Title: Escherichia coli ispD (2-C-methyl-D-erythritol 4-phosphate cytidylyltransferase)

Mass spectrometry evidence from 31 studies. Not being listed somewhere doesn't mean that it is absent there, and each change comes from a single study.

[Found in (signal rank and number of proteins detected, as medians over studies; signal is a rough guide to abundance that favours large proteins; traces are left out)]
cultured cells | #1200 of 2000 (28 studies, middle half 900 to 1200)
cultured cells (Escherichia coli with Escherichia virus T7) | #1400 of 2700 (1 study)
biofilm | #1400 of 2400 (1 study)

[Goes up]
Escherichia coli ATCC 25922 grown to early stationary phase in Mueller-Hinton broth; nitroxoline-resistant mutant M7 vs wild type: 1.6-fold (n=4)
Escherichia coli ATCC 25922 grown to early stationary phase in Mueller-Hinton broth; nitroxoline-resistant mutant M10 vs wild type: 2.8-fold (n=4)
human SNU-C5 colorectal cancer cells; EPEC-1 infection (2 h) vs uninfected: 46-fold (n=2)
human SNU-C5 colorectal cancer cells; EPEC-2 infection (2 h) vs uninfected: 37-fold (n=2)
human SNU-C5 colorectal cancer cells; EPEC-1 TirAA infection (2 h) vs uninfected: 53-fold (n=2)

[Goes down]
Escherichia coli MG1655 cultures grown to mid-log phase; rpoB H526Y mutant vs wild type: 2.1-fold (n=3)